# SUSD2 – Sushi domain-containing protein 2 in Homo sapiens

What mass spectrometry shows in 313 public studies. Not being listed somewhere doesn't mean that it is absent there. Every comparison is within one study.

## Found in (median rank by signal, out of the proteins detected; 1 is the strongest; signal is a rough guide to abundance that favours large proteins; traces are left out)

- 3D intestinal model [rank 40 of 1100 (1 study)]
- 3D intestinal model (Homo sapiens with Entamoeba histolytica) [rank 54 of 1200 (1 study)]
- bile duct [rank 120 of 4600 (1 study)]
- temporal artery [rank 260 of 4200 (1 study)]
- SK-BR-3 cells [rank 310 of 5600 (3 studies, 140 to 360)]
- occipital artery [rank 300 of 4200 (1 study)]
- trophectoderm-like cells [rank 560 of 8600 (1 study)]
- umbilical artery [rank 130 of 500 (1 study)]
- olfactory mucosa [rank 380 of 3300 (1 study)]
- thoracic aorta [rank 550 of 6800 (1 study)]
- urine [rank 220 of 1100 (11 studies, middle half 180 to 330)]
- femoral artery [rank 410 of 3600 (1 study)]
- lung alveoli [rank 280 of 1700 (1 study)]
- lung [rank 430 of 3400 (9 studies, middle half 360 to 740)]
- mammary xenograft tumor (Homo sapiens with Mus musculus) [rank 700 of 8100 (1 study)]
- intracranial artery [rank 180 of 420 (1 study)]
- LUHMES cells [rank 680 of 4700 (2 studies, 370 to 990)]
- naive pluripotent stem cells [rank 650 of 4300 (1 study)]
- alveoli [rank 460 of 1400 (1 study)]
- bronchoalveolar lavage fluid [rank 530 of 1800 (5 studies, 360 to 790)]
- A549-hACE2 cells (Homo sapiens with Severe acute respiratory syndrome coronavirus 2) [rank 1100 of 6700 (1 study)]
- A549-hACE2 cells [rank 1100 of 6700 (1 study)]
- appendix [rank 610 of 2000 (1 study)]
- meninges [rank 760 of 2800 (2 studies, 380 to 1100)]
- induced hepatocytes [rank 1100 of 5900 (1 study)]
- iPSC-derived neurons [rank 1300 of 6900 (5 studies, 540 to 3800)]
- mitral valve [rank 670 of 1900 (2 studies, 520 to 810)]
- infrarenal aorta [rank 760 of 2300 (1 study)]
- pancreatic stroma [rank 1200 of 5300 (1 study)]
- aortic valve [rank 1000 of 3800 (1 study)]
- thyroid [rank 780 of 2100 (2 studies, 480 to 1100)]
- prostate [rank 870 of 2500 (1 study)]
- pancreatic tumor [rank 1300 of 5100 (4 studies, 970 to 1700)]
- adrenal gland [rank 1500 of 6300 (3 studies, 1200 to 2500)]
- lung tumor [rank 1400 of 5700 (4 studies, 1200 to 2700)]
- visceral adipose tissue [rank 930 of 2500 (1 study)]
- MDA-MB-468 cells [rank 1400 of 5600 (5 studies, 790 to 2900)]
- adipose-derived stem cells [rank 1000 of 3100 (1 study)]
- kidney [rank 1100 of 3200 (7 studies, 460 to 3000)]
- amniotic fluid [rank 790 of 1700 (2 studies, 660 to 920)]
- skeletal muscle myotubes [rank 1100 of 3400 (2 studies, 900 to 1400)]
- epithelium overlying fibroblastic foci [rank 1000 of 2500 (1 study)]
- thrombus [rank 970 of 2300 (1 study)]
- pancreatic tumor stroma [rank 890 of 1900 (1 study)]
- MDA-MB-415 cells [rank 1300 of 4000 (1 study)]
- kidney cortex [rank 1400 of 4600 (2 studies, 980 to 1900)]
- breast [rank 1400 of 4200 (4 studies, 780 to 2800)]
- CuFi-5 cells [rank 1300 of 3700 (1 study)]
- iris [rank 1100 of 2800 (1 study)]
- kidney tubulointerstitium [rank 1800 of 6800 (1 study)]
- lung adenocarcinoma cells [rank 1900 of 7100 (2 studies, 1300 to 2400)]
- A549 cells (Homo sapiens with Human adenovirus C serotype 5) [rank 1700 of 5600 (1 study)]
- melanoma tumor [rank 1200 of 2700 (1 study)]
- carotid artery [rank 1100 of 2200 (1 study)]
- carotid atherosclerotic plaque [rank 1300 of 3000 (2 studies, 1000 to 1600)]
- liver metastasis [rank 2000 of 7000 (1 study)]
- A549-ACE2 cells (Homo sapiens with Severe acute respiratory syndrome coronavirus 2) [rank 1900 of 6000 (2 studies, 1300 to 2400)]
- high-grade glioma [rank 1600 of 4600 (1 study)]
- astrocytes (Homo sapiens with Human immunodeficiency virus 1 with Severe acute respiratory syndrome coronavirus 2) [rank 1800 of 5600 (1 study)]
- tubulointerstitium [rank 870 of 1300 (1 study)]
- jejunal mucosa [rank 1900 of 6400 (1 study)]
- exocrine pancreas parenchyma [rank 1900 of 5900 (1 study)]
- alveolar type 2 epithelial cells [rank 1300 of 2600 (1 study)]
- BEAS-2B cells [rank 1200 of 2500 (1 study)]
- OVCAR-3 cells [rank 2300 of 8700 (2 studies, 1800 to 2800)]
- SW1990 cells [rank 2100 of 7000 (1 study)]
- subcutaneous adipose tissue [rank 1800 of 4800 (2 studies, 1600 to 1900)]
- A549-ACE2 cells [rank 2000 of 6000 (2 studies, 1300 to 2700)]
- dermis [rank 1300 of 2500 (2 studies, 1000 to 1600)]
- fibroblastic foci [rank 1400 of 2700 (1 study)]
- synovial fibroblasts [rank 2000 of 6000 (1 study)]
- muscle-tendon tissue [rank 1400 of 3000 (1 study)]
- breast tumor [rank 2000 of 5700 (2 studies, 1500 to 2500)]
- pancreatic duct-like organoids [rank 1700 of 3900 (1 study)]
- spleen [rank 1600 of 3200 (1 study)]
- blastocyst [rank 2100 of 5800 (1 study)]
- HCT116 cells [rank 2300 of 6700 (9 studies, middle half 1800 to 3100)]
- small airway [rank 1400 of 2600 (1 study)]
- induced neurons [rank 2300 of 6700 (4 studies, 1700 to 4500)]
- craniopharyngioma [rank 1700 of 3600 (1 study)]
- synovial membrane [rank 2400 of 7000 (1 study)]
- metastatic pancreatic ductal adenocarcinoma tumor [rank 2400 of 7000 (1 study)]
- cardiac microtissues [rank 1600 of 2800 (1 study)]
- trigeminal ganglion [rank 1400 of 2300 (1 study)]
- thyroid gland [rank 1900 of 4100 (2 studies, 1400 to 2400)]
- astrocytes (Homo sapiens with Severe acute respiratory syndrome coronavirus 2) [rank 2200 of 5600 (1 study)]
- glioblastoma cells [rank 2500 of 7200 (3 studies, 1400 to 3500)]
- nasal mucosa [rank 1900 of 4000 (1 study)]
- coronary artery smooth muscle cells [rank 1800 of 3600 (2 studies, 1300 to 2400)]
- HepaRG cells [rank 1500 of 2400 (1 study)]
- paraganglioma [rank 1800 of 3500 (1 study)]
- HPAC cells [rank 1500 of 2400 (1 study)]
- cardiac fibroblasts [rank 2000 of 3900 (1 study)]
- metastatic tumor [rank 1400 of 2100 (1 study)]
- myotubes [rank 1600 of 2500 (1 study)]
- tonsil [rank 1500 of 2200 (1 study)]
- right atrial appendage [rank 2000 of 3900 (1 study)]
- intracellular in epithelial cells (Pseudomonas aeruginosa with Homo sapiens) [rank 2100 of 4200 (1 study)]
- liver [rank 2200 of 4900 (11 studies, middle half 2100 to 3200)]
- iPSC-derived astrocytes [rank 2700 of 6900 (2 studies, 2400 to 3000)]
- anterior lens capsule [rank 2400 of 5500 (1 study)]
- left ventricle [rank 2600 of 6200 (3 studies, 1800 to 3800)]
- valve interstitial cells [rank 2900 of 7600 (1 study)]
- A549-ACE2 cells (Homo sapiens with Severe acute respiratory syndrome-related coronavirus) [rank 2500 of 5700 (1 study)]
- honeycomb cyst airway [rank 2000 of 3500 (1 study)]
- interventricular septum [rank 2500 of 5400 (1 study)]
- MCF10A cells [rank 3000 of 7500 (2 studies, 2600 to 3400)]
- kidney tubules [rank 2400 of 5000 (1 study)]
- 22Rv1 cells [rank 2600 of 5400 (2 studies, 2000 to 3100)]
- endometrium [rank 2200 of 4000 (1 study)]
- urinary bladder [rank 2400 of 4600 (1 study)]
- right atrium [rank 2600 of 5200 (2 studies, 2500 to 2700)]
- pancreas [rank 2900 of 6400 (2 studies, 2400 to 3300)]
- skin [rank 2300 of 4200 (6 studies, 970 to 2700)]
- rectal cancer [rank 2300 of 4000 (1 study)]
- medulla oblongata [rank 2000 of 2900 (1 study)]
- MCF7 cells [rank 3300 of 7600 (4 studies, 2600 to 5500)]
- colon submucosa/wall [rank 2100 of 3000 (1 study)]
- hepatic progenitor cells [rank 2200 of 3400 (1 study)]
- BT40 cells [rank 2600 of 4600 (1 study)]
- Huh7 cells [rank 3700 of 9000 (4 studies, 1200 to 5800)]
- pancreatic neuroendocrine neoplasm [rank 3200 of 7000 (1 study)]
- jejunal enterocytes [rank 3100 of 6200 (1 study)]
- myocardium [rank 3100 of 6000 (1 study)]
- heart left ventricle [rank 3000 of 5600 (2 studies, 1800 to 4200)]
- astrocytes [rank 3100 of 5600 (1 study)]
- ovarian tumor [rank 3500 of 7300 (3 studies, 3400 to 3700)]
- melanoma [rank 3300 of 6100 (2 studies, 3000 to 3600)]
- K029A cells [rank 3400 of 6300 (1 study)]
- A549 cells [rank 3500 of 6400 (13 studies, middle half 2200 to 4100)]
- left atrium [rank 3300 of 5300 (1 study)]
- colon [rank 3100 of 4800 (3 studies, 590 to 3300)]
- A549 cells (Homo sapiens with Simian adenovirus Y25 with Severe acute respiratory syndrome coronavirus 2) [rank 3600 of 6400 (1 study)]
- cerebral cortex [rank 3700 of 6200 (2 studies, 2900 to 4500)]
- pancreatic islets [rank 4000 of 6900 (1 study)]
- HFF-1 cells (Homo sapiens with Human betaherpesvirus 5) [rank 3400 of 5100 (1 study)]
- SCaBER cells [rank 3500 of 5400 (1 study)]
- Panc-1 cells [rank 3900 of 6600 (2 studies, 2600 to 5200)]
- A375 cells [rank 3800 of 6000 (2 studies, 3700 to 4000)]
- KURAMOCHI cells [rank 3500 of 5100 (1 study)]
- pleura [rank 3700 of 5500 (1 study)]
- HFF-1 cells [rank 4300 of 7200 (2 studies, 2500 to 6100)]
- cholangiocytes [rank 4500 of 7500 (1 study)]
- cultured breast cell line [rank 4300 of 6900 (1 study)]
- intestinal organoid monolayers (Homo sapiens with microbial community) [rank 4100 of 6300 (1 study)]
- cancer-associated fibroblasts [rank 4200 of 6400 (1 study)]
- A549 cells (Homo sapiens with Influenza A virus) [rank 4900 of 8600 (1 study)]
- kidney tubular epithelial cells [rank 5100 of 9200 (1 study)]
- exocrine pancreas [rank 4400 of 6700 (1 study)]
- medulloblastoma [rank 4700 of 7700 (2 studies, 4300 to 5100)]
- liver sinusoidal endothelial cells [rank 4500 of 6800 (1 study)]
- colorectal tumor [rank 5500 of 10000 (1 study)]
- white matter [rank 4600 of 6900 (1 study)]
- mesenchymal stem cells [rank 4400 of 6300 (1 study)]
- head and neck squamous cell carcinoma tumor [rank 5400 of 9200 (1 study)]
- SW480 cells [rank 5300 of 8800 (2 studies, 5100 to 5500)]
- medulloblastoma tumor [rank 5200 of 8300 (1 study)]
- HepG2 cells [rank 5200 of 8200 (5 studies, 3000 to 6300)]

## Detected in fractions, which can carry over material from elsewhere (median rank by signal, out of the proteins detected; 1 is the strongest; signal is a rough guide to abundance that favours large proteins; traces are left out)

- plasma cells, cell surface [rank 2 of 3500 (1 study)]
- SK-BR-3 cells, membranes [rank 11 of 2500 (1 study)]
- lung, extracellular vesicles [rank 26 of 1800 (1 study)]
- Caco-2 cells, membranes [rank 54 of 2600 (1 study)]
- Caco-2 cells, extracellular vesicles [rank 90 of 1700 (1 study)]
- amniotic fluid, extracellular vesicles [rank 200 of 3400 (3 studies, 110 to 240)]
- bronchoalveolar lavage fluid, depleted of abundant proteins [rank 110 of 720 (1 study)]
- pancreatic stellate cells, cell surface [rank 230 of 1800 (1 study)]
- cerebral cortex, microvessels [rank 460 of 6100 (1 study)]
- urine, extracellular vesicles [rank 290 of 1700 (7 studies, 130 to 320)]
- skin, amyloid fibril extract [rank 310 of 1900 (1 study)]
- vascular smooth muscle cells, extracellular vesicles [rank 460 of 3900 (1 study)]
- A549 cells, early endosomes (Homo sapiens with Influenza A virus) [rank 700 of 7400 (1 study)]
- carotid atherosclerotic plaque, extracellular vesicles [rank 290 of 1100 (1 study)]
- PANC-1 cells, cell surface [rank 340 of 1400 (1 study)]
- HCT116 cells, membranes [rank 440 of 2400 (1 study)]
- MDA-MB-468 cells, culture medium [rank 450 of 2400 (1 study)]
- spinal cord, synaptoneurosomes [rank 690 of 5500 (1 study)]
- Caco-2 cells, culture medium [rank 430 of 2000 (1 study)]
- A549 cells, late endosomes (Homo sapiens with Influenza A virus) [rank 850 of 7200 (1 study)]
- HCT116 cells, extracellular vesicles [rank 450 of 1800 (1 study)]
- lung, soluble fraction [rank 670 of 2300 (1 study)]
- pancreatic cancer cell lines, cell surface [rank 930 of 3600 (1 study)]
- white matter, extracellular vesicles [rank 1000 of 3500 (1 study)]

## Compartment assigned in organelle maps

- plasma membrane [iNeurons, A549 cells]

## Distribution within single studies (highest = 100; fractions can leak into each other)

- prostate cancer cell lines 100, breast cancer cell lines 74, ovary cancer cell lines 60, upper aerodigestive tract cancer cell lines 33, down to haematopoietic and lymphoid cancer cell lines 13
- SK-BR-3 cells 100, LCC2 cells 16, HCC70 cells 13, HCC1937 cells 11, down to HCC1187 cells 9
- MDA-MB-453 cells 100, MDA-MB-468 cells 88, SUM185PE cells 58, HCC1937 cells 44, down to HCC2157 cells 29
- MDA-MB-453 cells extracellular vesicles 100, ZR-75 cells extracellular vesicles 5, MDA-MB-231 cells extracellular vesicles 3, MCF7 cells extracellular vesicles 3
- SK-BR-3 cells membranes 100, Caco-2 cells membranes 51
- white adipose tissue 100, stromal vascular fraction 46
- Huh7 cells 100, HuH-6 cells 19, HepG2 cells 11, SNU-387 cells 5, down to PLC/PRF/5 cells 3
- SW1990 cells 100, PANC-1 cells 4
- A549 cells 100, LNCaP cells 1, HepG2 cells 1, MCF7 cells 1, down to GAMG cells 1
- Huh7 cells 100, Huh-6 cells 19, HepG2 cells 11, SNU-387 cells 5, down to PLC/PRF/5 cells 3

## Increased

- gefitinib (48 h) vs untreated, both with control siRNA — human A431 epidermoid carcinoma cells — 2.4x (n=3)
- gefitinib (48 h) vs untreated, both with BCL6 siRNA — human A431 epidermoid carcinoma cells — 1.3x (n=3)
- dexamethasone (1 µM, 48 h) vs untreated — human A549 lung adenocarcinoma cells — 18x (n=4)
- about 31-33 weeks vs about 20 weeks of gestation — albumin-depleted amniotic fluid from pregnant women — 2.3x (n=7)
- about 31-33 weeks vs about 26 weeks of gestation — albumin-depleted amniotic fluid from pregnant women — 1.7x (n=7)
- term vs second trimester gestation — extracellular vesicles isolated from human amniotic fluid — 4.4x (n=6)
- SARS-CoV-2 infection vs mock — primary human brain astrocytes cultured from healthy cortical tissue — 1.8x (n=3)
- HIV-1 and SARS-CoV-2 co-infection vs mock — primary human brain astrocytes cultured from healthy cortical tissue — 2.6x (n=3)
- adipogenic differentiation (14 days) vs undifferentiated — human bone marrow-derived mesenchymal stromal cells expanded in culture — 8.7x (n=5)
- embryoid body differentiation vs undifferentiated stem cells — embryoid bodies differentiated from human HS980 embryonic stem cells vs human HS980 embryonic stem cells — 2.2x (n=3)
- high-dose deoxynivalenol vs DMSO vehicle — differentiated human HepaRG hepatocyte-like cells — 2.3x (n=4)
- PHD2 and GSTP1 double knockout vs control — human HT29 colorectal cancer cells — 2.5x (n=3)
- induced hepatocytes vs iPSCs, both control — induced hepatocytes differentiated from human iPSCs in culture vs human induced pluripotent stem cells — 1.8x (n=5)
- day 1 vs day 0 of neuronal differentiation — H9 human embryonic stem cells differentiating into induced neurons by NGN2 induction — 24x (n=2)
- day 2 vs day 0 of neuronal differentiation — H9 human embryonic stem cells differentiating into induced neurons by NGN2 induction — 42x (n=2)
- day 4 vs day 0 of neuronal differentiation — H9 human embryonic stem cells differentiating into induced neurons by NGN2 induction — 27x (n=2)
- day 6 vs day 0 of neuronal differentiation — H9 human embryonic stem cells differentiating into induced neurons by NGN2 induction — 12x (n=2); this study has 5 more such comparisons
- day 7 of neuronal induction vs undifferentiated iPSCs — human iPSC-derived cells carrying doxycycline-inducible NGN2, cultured feeder-free — quantified only in Day 7 neurons (n=3)
- day 14 of neuronal induction vs undifferentiated iPSCs — human iPSC-derived cells carrying doxycycline-inducible NGN2, cultured feeder-free — quantified only in Day 14 neurons (n=3)
- day 60 vs day 5 of maturation, wild type — human iPSC-derived cardiomyocytes — quantified only in WT day 60 flat (n=3)
- day 3 of neuronal differentiation vs undifferentiated iPSCs — human KOLF2.1J iPSCs differentiated into neurons in culture — 34x (n=5)
- day 7 of neuronal differentiation vs undifferentiated iPSCs — human KOLF2.1J iPSCs differentiated into neurons in culture — 12x (n=5)
- day 10 of neuronal differentiation vs undifferentiated iPSCs — human KOLF2.1J iPSCs differentiated into neurons in culture — 7.4x (n=5)
- day 14 of neuronal differentiation vs undifferentiated iPSCs — human KOLF2.1J iPSCs differentiated into neurons in culture — 7.4x (n=5); this study has 2 more such comparisons
- day 1 vs day 0 of doxycycline-induced NGN3 differentiation — human NGN3-inducible iPSC-derived neurons (NGN3m line) differentiated in culture — quantified only in Day 1 (n=3)
- day 3 vs day 0 of doxycycline-induced NGN3 differentiation — human NGN3-inducible iPSC-derived neurons (NGN3m line) differentiated in culture — quantified only in Day 3 (n=3)
- day 5 vs day 0 of doxycycline-induced NGN3 differentiation — human NGN3-inducible iPSC-derived neurons (NGN3m line) differentiated in culture — quantified only in Day 5 (n=3)
- H1N1 (MOI 5, 5 days) vs mock infection — human iPSC-derived (KOLF2.1J) neurons differentiated for 21 days — 1.5x (n=3)
- day 11 of differentiation vs day 0 iPSCs — human Ff-I01 iPSCs differentiated into hepatocyte-like cells in 2D culture — 4.7x (n=3)
- day 13 of differentiation vs day 0 iPSCs — human Ff-I01 iPSCs differentiated into hepatocyte-like cells in 2D culture — 38x (n=3)
- day 17 of differentiation vs day 0 iPSCs — human Ff-I01 iPSCs differentiated into hepatocyte-like cells in 2D culture — 36x (n=2)
- day 21 of differentiation vs day 0 iPSCs — human Ff-I01 iPSCs differentiated into hepatocyte-like cells in 2D culture — 12x (n=3)
- chronic BRAF-inhibitor resistant vs parental, both DMSO-treated — human K029A melanoma cells — 16x (n=3)
- severe alcohol-related hepatitis vs healthy liver — RIPA-soluble protein fraction of human liver tissue — 8.6x (n=11)
- alcohol-related cirrhosis vs healthy liver — RIPA-soluble protein fraction of human liver tissue — 6.4x (n=11)
- STARD7 shRNA knockdown vs control shRNA — human MCF7 breast cancer cells — 2.7x (n=3)
- IFN-γ (48 h) vs no IFN-γ, both with negative control siRNA — human NCI-H1944 lung adenocarcinoma cells — 1.3x (n=3)
- MEK inhibitor (72 h) vs DMSO — human high-grade serous ovarian cancer cells — 3.1x (n=3)
- acinar cell carcinoma vs normal — formalin-fixed paraffin-embedded pancreas tissue from people — 3.3x (n=9)
- pancreatic ductal adenocarcinoma vs normal — formalin-fixed paraffin-embedded pancreas tissue from people — 5.3x (n=9)
- differentiated vs undifferentiated, wild type — human SH-SY5Y neuroblastoma cells — quantified only in Diff WT (n=3)
- leiomyosarcoma vs undifferentiated pleomorphic sarcoma — formalin-fixed paraffin-embedded soft tissue sarcoma tumours from patients — 4.3x (n=10)
- 8 days vs 0 min of differentiation — human pluripotent stem cells differentiating into cerebral organoids — 3.4x (n=4)

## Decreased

- adrenocortical tumour vs normal adrenal tissue — adrenal gland tissue from children — 4.3x (n=32)
- COVID-19 patients vs healthy controls — high-abundance-protein-depleted serum from adult humans — 1.5x (n=7)
- triple-negative breast tumor vs matched adjacent non-tumor tissue — surgically resected breast tissue from patients with triple-negative breast cancer — 2.5x (n=9)
- development group (neonates and infants) vs children and adults — brain microvessels isolated from post-mortem human cortex — 2.4x (n=10)
- embryoid body differentiation vs undifferentiated stem cells — embryoid bodies differentiated from human H9 embryonic stem cells vs human H9 embryonic stem cells — 1.4x (n=3)
- neoplastic parenchyma vs histologically healthy acinar parenchyma — microdissected parenchymal regions of pancreas from pancreatic ductal adenocarcinoma patients — 2.2x (n=9)
- BRG1 knockout after 8 months vs early time point — human HCT116 colorectal cancer cells — 1.8x (n=2)
- HNF4A DNA-binding domain deletion vs wild type, at day 9 — hepatic progenitor cells (day 9 of differentiation) derived from human embryonic stem cells — quantified only in Day 9 WT (n=4)
- HNF4A SUMO consensus motif mutant (K365R, D367A) vs wild type, at day 9 — hepatic progenitor cells (day 9 of differentiation) derived from human embryonic stem cells — quantified only in Day 9 WT (n=4)
- HNF4A DNA-binding domain deletion vs wild type, at day 16 — immature hepatocytes (day 16 of differentiation) derived from human embryonic stem cells — quantified only in Day 16 WT (n=4)
- HCMV infection (72 h) vs mock, in wild-type cells — human HFF-1 foreskin fibroblasts — 2.4x (n=4)
- HCMV infection (72 h) vs mock, in ZAP knockout cells — human HFF-1 foreskin fibroblasts — 1.7x (n=4)
- day 40 neurons vs undifferentiated iPSCs — human iPSC-derived NGN2-induced glial-free excitatory neurons (igNeurons) differentiated from iPSCs — 4.2x (n=3)
- FAM134C-GFP rescue vs double knockout without rescue — human H9 embryonic stem cell-derived induced neurons at day 12 of differentiation — 1.3x (n=3)
- aneurysm tissue without thrombus vs control aorta — infrarenal abdominal aorta tissue from human adults — 2.3x (n=5)
- lesional psoriasis skin vs healthy control skin — laser-microdissected inner epidermis (excluding stratum corneum) of human skin biopsies — 3.2x (n=8)
- chromophobe renal cell carcinoma tumour vs adjacent healthy kidney tissue — adjacent non-tumour kidney tissue from patients with chromophobe renal cell carcinoma — quantified only in healthy kidney (n=10)
- hepatocellular carcinoma vs intrahepatic cholangiocarcinoma on normal liver — fresh-frozen tumour tissue from patients with liver or bile duct cancers — 2.9x (n=6)
- idiopathic pulmonary fibrosis vs control — lung tissue biopsies from adult patients — 2.8x (n=11)
- lung tumor vs normal tumor-adjacent tissue — lung tissue of non-small cell lung cancer patients — 5.8x (n=25)
- idiopathic pulmonary fibrosis vs non-ILD control — soluble protein fraction of human lung tissue — 4x (n=5)
- squamous cell carcinoma vs adenocarcinoma — early-stage non-small cell lung cancer tumours — 1.4x (n=32)
- TGF-β1 (10 days) vs untreated — human MCF10A cells — 1.9x (n=2)
- long-term estrogen-deprived (LTED) vs parental, both serum-starved and unstimulated — human MCF7 breast cancer cells — quantified only in parental 0 min (n=3)
- tamoxifen-resistant (TAMR) vs parental, both serum-starved and unstimulated — human MCF7 breast cancer cells — quantified only in parental 0 min (n=3)
- long-term estrogen-deprived (LTED) cells in their own estrogen-free medium vs parental cells in normal medium — human MCF7 breast cancer cells — quantified only in parental (n=3)
- tamoxifen-resistant (TAMR) cells with 4-hydroxytamoxifen vs parental cells in normal medium — human MCF7 breast cancer cells — quantified only in parental (n=3)
- long-term estrogen deprivation vs parental regular medium — human MCF7 breast cancer cells — 14x (n=3)
- 7 days after wounding vs 1 day after wounding — full-thickness skin biopsies from leg wounds of healthy older adults — 1.5x (n=14)
- SW620 vs SW480 cells — human SW620 colorectal adenocarcinoma cells vs human SW480 colorectal adenocarcinoma cells — 1.3x (n=3)
- 2% DMSO vs N2B27 medium without DMSO — human naive pluripotent stem cells differentiated in 2D culture toward trophectoderm — 2.1x
- BAP1 overexpression vs control — trophoblast organoids derived from human trophoblast stem cells — 1.6x (n=3)
- temozolomide for 10 days vs untreated — human U251 glioblastoma cells under continuous temozolomide treatment — 1.5x (n=5)
- temozolomide for 13 days vs untreated — human U251 glioblastoma cells under continuous temozolomide treatment — 1.8x (n=5)
- temozolomide for 21 days vs untreated — human U251 glioblastoma cells under continuous temozolomide treatment — 1.7x (n=5)
- CKD stage 3 vs healthy controls — urine of adult people — 32x (n=6)
- CKD stage 5 vs healthy controls — urine of adult people — 160x (n=6)
- CKD stage 5 vs CKD stage 1 — urine of adult people — 81x (n=9)
- recipients 4 weeks after transplantation vs donors before transplantation — urine of people in living kidney transplantation — 2.3x (n=23)
- fibroid vs myometrium — uterine fibroid tissue from women undergoing surgery vs uterine myometrium tissue from women undergoing surgery for uterine fibroids — 1.7x (n=39)

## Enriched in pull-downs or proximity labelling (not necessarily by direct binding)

- HA-calnexin pull-down vs HA tag alone, mock-infected — anti-HA pull-downs from human A549 cells constitutively expressing HA-tagged proteins — quantified only in CNX mock (n=4)
- furan-biotin BF with NBS oxidation vs DMSO only — avidin pull-downs from cultured human epithelial cells surface-labelled on ice — quantified only in BF + NBS (n=3)
- biotinylated glycoproteins vs non-biotinylated background, TECPR2 mutant cells — cell surface of human 293T cells — 67x (n=4)
- Ac4GalNAz-labelled pull-down vs vehicle (DMSO) pull-down — streptavidin pull-downs of newly synthesized extracellular matrix proteins from human NCI-H358 lung carcinoma cell tumoroids — quantified only in tumoroid Ac4GalNAz (n=4)
- trastuzumab-PEG12-deazaflavin vs IgG-PEG12-deazaflavin control — human SK-BR-3 cells labelled with trastuzumab-PEG12-deazaflavin conjugate and diazirine-biotin vs human SK-BR-3 cells labelled with IgG-PEG12-deazaflavin conjugate and diazirine-biotin — 2x (n=3)

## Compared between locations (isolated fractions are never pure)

- density fraction 4 (endo-lysosomal-enriched EVs) vs fraction 1 (plasma membrane-enriched EVs) — extracellular vesicles isolated by density gradient from postmortem brain tissue of individuals with Alzheimer's disease — 2.2x lower (n=8)
- density fraction 7 (mitochondria-enriched EVs) vs fraction 4 (endo-lysosomal-enriched EVs) — extracellular vesicles isolated by density gradient from postmortem brain tissue of individuals with Alzheimer's disease — 2.4x lower (n=8)
- density fraction 8 vs fraction 1 — extracellular vesicles isolated by density gradient from postmortem brain tissue of individuals with Alzheimer's disease — 6x lower (n=5)
- isolated cerebral vessels vs bulk cortical tissue — cortical brain tissue of healthy adult humans — 43x higher (n=4)
- epithelium overlying fibroblastic foci vs IPF alveoli — laser-capture microdissected formalin-fixed lung tissue from humans — 2x lower (n=11)
- fibroblastic foci vs IPF alveoli — laser-capture microdissected formalin-fixed lung tissue from humans — 3.8x lower (n=12)
- MDA-MB-453 exosomes vs MCF7 exosomes — Homo sapiens extracellular vesicles — 23x higher (n=4)
- stroma vs tumor epithelium — Homo sapiens — 5.2x higher (n=15)
- subacromial bursa vs supraspinatus tendon — Homo sapiens — 1.7x higher (n=7)
- whole adipose tissue vs stromal vascular fraction — Homo sapiens — 1.8x higher (n=7)